# Oryza sativa Os01g0835000 – Os01g0835000 protein [A0A0P0VA26]

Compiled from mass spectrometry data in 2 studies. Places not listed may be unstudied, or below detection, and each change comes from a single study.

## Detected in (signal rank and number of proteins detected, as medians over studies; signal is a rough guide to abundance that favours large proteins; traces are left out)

leaf  #3900 of 7800 (1 study)
shoot  #3000 of 4300 (1 study)
seed  #3900 of 6000 (1 study)